Ier3ip1, Immediate early response 3-interacting protein 1 in Mus musculus

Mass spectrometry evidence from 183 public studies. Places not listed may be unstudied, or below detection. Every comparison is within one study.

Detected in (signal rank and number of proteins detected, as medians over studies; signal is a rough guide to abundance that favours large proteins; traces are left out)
- calvarial osteoblasts	#480 of 4800 (1 study)
- Neuro-2a cells	#680 of 6900 (3 studies, 460 to 2500)
- immortalized macrophages	#790 of 4900 (1 study)
- pancreatic islets	#1000 of 8400 (3 studies, 1000 to 5200)
- pancreas	#1100 of 7400 (2 studies)
- prostate	#750 of 3100 (2 studies, 700 to 800)
- hematopoietic progenitor cells	#1100 of 6600 (1 study)
- gonadal white adipocytes	#1300 of 7600 (1 study)
- peritoneal macrophages	#1300 of 6800 (1 study)
- granulosa cells	#900 of 3200 (1 study)
- small intestine	#1300 of 6900 (1 study)
- γδT17 cells	#1400 of 6100 (1 study)
- pancreatic cancer organoids	#1200 of 5100 (1 study)
- adipose tissue	#1400 of 6500 (1 study)
- primary neurons	#1700 of 9200 (1 study)
- jejunum	#1600 of 7600 (2 studies, 1100 to 2100)
- spleen	#1800 of 8300 (3 studies, 1200 to 1800)
- Hepa 1-6 cells	#1600 of 6100 (2 studies, 300 to 2900)
- neural progenitor cells	#1600 of 6300 (1 study)
- Hoxb8-derived neutrophils	#1300 of 3900 (1 study)
- testis	#1900 of 7800 (2 studies, 1900 to 2000)
- ovary	#2100 of 7900 (1 study)
- intestinal organoids	#1700 of 5300 (2 studies, 1200 to 2300)
- GT1-7 cells	#1400 of 3700 (1 study)
- activated T cells	#1100 of 2300 (1 study)
- cardiac outflow tract	#1900 of 6200 (1 study)
- thymus	#2200 of 7900 (2 studies, 2100 to 2200)
- stomach	#2200 of 8000 (2 studies, 1900 to 2500)
- gastrocnemius muscle	#1600 of 4100 (3 studies, 1200 to 2000)
- cardiomyocytes	#1900 of 5500 (1 study)
- splenic red pulp macrophages	#2000 of 6400 (1 study)
- cortical neurons	#2100 of 6500 (2 studies, 1300 to 2800)
- soleus muscle	#1800 of 4700 (2 studies)
- C2C12 myotubes	#1900 of 5400 (2 studies, 1200 to 2700)
- lung	#2300 of 7900 (5 studies, 2100 to 4000)
- visceral adipose tissue	#2500 of 8700 (1 study)
- small intestine epithelium	#1900 of 4900 (1 study)
- T-cell blasts	#1700 of 4100 (1 study)
- skeletal muscle	#1700 of 4200 (6 studies, 1000 to 2100)
- colon	#2600 of 8800 (3 studies, 1600 to 2800)
- subcutaneous adipose tissue	#2500 of 8700 (1 study)
- IMG microglial cells	#2500 of 8100 (1 study)
- kidney	#2400 of 7400 (5 studies, 1700 to 3700)
- bone marrow-derived dendritic cells	#1600 of 3200 (1 study)
- mast cells	#2300 of 6600 (1 study)
- 3T3-L1 adipocytes	#1400 of 2200 (1 study)
- heart	#2100 of 5100 (6 studies, 1300 to 3200)
- intestine	#2600 of 7800 (2 studies, 1500 to 3700)
- round spermatids	#2300 of 6100 (2 studies, 1000 to 3600)
- Hoxb8 progenitor cells	#2000 of 4800 (1 study)
- kidney glomerulus	#2800 of 8800 (1 study)
- preosteoclasts	#2200 of 5600 (1 study)
- embryonic stem cells	#2500 of 6600 (8 studies, middle half 2100 to 3000)
- late 1-cell embryo	#2200 of 5200 (2 studies, 1700 to 2700)
- sciatic nerve	#2500 of 6400 (3 studies, 2400 to 3100)
- embryonic fibroblasts	#2600 of 6800 (11 studies, middle half 2000 to 2800)
- MII oocytes	#2300 of 5200 (2 studies, 2200 to 2400)
- late 2-cell embryo	#2300 of 5200 (2 studies, 2000 to 2600)
- liver	#2400 of 5500 (28 studies, middle half 1800 to 2900)
- brain	#2700 of 6700 (7 studies, 1900 to 5800)
- subcutaneous white adipose tissue	#2800 of 6900 (2 studies, 2400 to 3200)
- ileum	#2700 of 6100 (1 study)
- left ventricle	#2400 of 4800 (1 study)
- bone marrow-derived macrophages	#2800 of 6300 (3 studies, 1500 to 3800)
- forepaw	#2100 of 3500 (1 study)
- RAW264.7 cells	#2600 of 5100 (2 studies, 2500 to 2700)
- thoracic aorta	#3200 of 7900 (1 study)
- submandibular gland	#2300 of 3900 (1 study)
- fetal liver HSPCs	#2300 of 3800 (1 study)
- reprogrammed hepatocytes	#2300 of 3800 (1 study)
- gastruloids	#2700 of 5000 (1 study)
- small cell lung cancer cells	#2900 of 5700 (1 study)
- sperm	#2600 of 4600 (2 studies, 2200 to 2900)
- lens	#2200 of 3200 (1 study)
- CD8+ T cells	#3200 of 6900 (5 studies, 2400 to 4000)
- lung neutrophils	#2500 of 4200 (1 study)
- cerebellum	#3200 of 6900 (3 studies, 2500 to 3600)
- proximal colon	#3000 of 5900 (1 study)
- fibroblasts	#3500 of 7900 (1 study)
- back skin	#2400 of 3600 (1 study)
- NCU10K cells	#2400 of 3600 (1 study)
- retina	#2700 of 4500 (3 studies, 770 to 2800)
- brown adipose tissue	#3100 of 6000 (4 studies, 1400 to 3500)
- blood basophils	#2500 of 3700 (1 study)
- sublingual gland	#2500 of 3900 (1 study)
- embryo	#3000 of 5400 (2 studies, 2500 to 3600)
- cerebral cortex	#3500 of 7100 (2 studies, 2600 to 4300)
- forebrain	#3700 of 7600 (1 study)
- cortex	#3400 of 6700 (1 study)
- hippocampus	#3500 of 6700 (6 studies, 2300 to 4000)
- hepatocytes	#3700 of 7100 (2 studies, 2200 to 5200)
- right ventricle	#3100 of 4900 (1 study)
- distal colon	#3500 of 6000 (1 study)
- head	#3400 of 5800 (1 study)
- kidney tubules	#3600 of 6600 (1 study)
- spermatocytes	#3800 of 7000 (1 study)
- colon epithelium (Mus musculus with Citrobacter rodentium)	#3600 of 6300 (1 study)
- peritoneal exudate cells	#3300 of 4700 (1 study)
- microglia	#4200 of 7800 (2 studies, 2000 to 6500)
- AML cells	#3600 of 5600 (1 study)
- BV-2 cells	#4600 of 8100 (1 study)
- spermatogonia	#4400 of 7300 (1 study)
- cultured microglia	#4400 of 7000 (1 study)
- blood progenitor cells	#4800 of 8300 (1 study)
- dorsal root ganglion	#4900 of 7900 (3 studies, 3600 to 5600)
- cytotoxic T cells	#4600 of 6800 (2 studies)
- Th2 cells	#4800 of 7200 (1 study)
- lung fibroblasts	#4900 of 7100 (1 study)

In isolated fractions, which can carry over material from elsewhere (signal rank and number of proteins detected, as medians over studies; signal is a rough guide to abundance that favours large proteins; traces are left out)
- bone marrow, membranes	#690 of 8500 (1 study)
- small intestinal epithelial cells, membranes	#890 of 6400 (1 study)
- hepatic stellate cells, membranes	#720 of 3900 (1 study)
- brain, extracellular vesicles	#780 of 3700 (1 study)
- mesothelial cells, membranes	#1300 of 6000 (1 study)
- gonadal white adipocytes, culture medium	#1400 of 6900 (1 study)
- cortical neuron soma, soma	#1400 of 5800 (1 study)

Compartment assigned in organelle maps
- endoplasmic reticulum and golgi apparatus	E14TG2a cells

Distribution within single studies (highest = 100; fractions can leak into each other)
- sciatic nerve 100, dorsal root ganglion 31, dorsal spinal cord 26, paw skin 10
- fractions of 4T1 cells: blebbisomes 100, 2800 g pellet 97, large extracellular vesicles 37, motile vesicles 15, down to small extracellular vesicles 10

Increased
- whole aorta of Srf-floxed mice treated with tamoxifen | angiotensin II infusion vs no angiotensin II, in control mice | 1.5× (n=6)
- primary B cells from mouse lymph nodes | activated vs naive | quantified only in Activated control (n=3)
- brown adipose tissue of mice | Emc3 knockout vs floxed control | 2.6× (n=3)
- corpus callosum of mice | lysolecithin lesion at 14 dpi vs no injection | quantified only in 14 dpi (n=5)
- mouse embryonic fibroblasts and early iPSC colonies during reprogramming with Yamanaka factors | CYLD-deficient vs wild-type, day 3 of reprogramming | 2.7× (n=3)
- mouse embryonic fibroblasts and early iPSC colonies during reprogramming with Yamanaka factors | CYLD-deficient vs wild-type, day 4 of reprogramming | 2× (n=3)
- immortalized mouse macrophages with CRISPR MARCKS knockout | LPS (6 h) vs untreated, in MARCKS knockout cells | 1.5× (n=3)
- cultured primary mouse mast cells | IgE and IL-4 vs untreated | 1.6× (n=4)
- cultured primary mouse mast cells | IL-4 and IL-33 vs untreated | 1.8× (n=4)
- cultured primary mouse mast cells | IgE, IL-4 and IL-33 vs untreated | 2.7× (n=4)
- CD11b-positive microglia isolated from cerebrum of mice | APP NL-G-F knock-in vs wild type, 12 months old | 1.5× (n=3)
- right ventricle of adult mice | chronic hypoxia vs standard chow diet (normoxia) | 1.7× (n=4)
- sorted male germ cells from mouse testis | zygotene vs leptotene spermatocytes | 1.7× (n=3)
- spleen of C57BL/6J mice | 4 weeks vs 1 week of age | 2.4× (n=10)
- subcutaneous white adipose tissue of adult male C57BL/6 mice | high-fat diet vs control diet | 2× (n=6)
- subcutaneous white adipose tissue of adult male C57BL/6 mice | high-fat diet in low responders vs control diet | 1.7× (n=5)
- visceral white adipose tissue of adult male C57BL/6 mice | high-fat diet in low responders vs control diet | 1.7× (n=6)

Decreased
- splenic follicular B cells from mice, sorted and activated in culture with anti-IgM and IL-4 for 24 h | Myc knockout vs control | quantified only in Control (n=3)
- mouse embryonic stem cells (E14TG2a) differentiated towards epiblast-like cells | 72 h of epiblast-like cell induction vs untreated | 2.4× (n=4)
- sorted male germ cells from mouse testis | early diplotene vs late pachytene spermatocytes | 4.2× (n=3)

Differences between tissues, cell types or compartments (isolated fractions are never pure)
- Mus musculus | brain capillary fraction vs whole brain lysate | 1.6× higher (n=4)
- Mus musculus | pDC vs cDC2 | quantified only in cDC2 (n=4)
- Mus musculus T-cell blasts | exosomes vs parental cell lysate | 1.9× lower (n=3)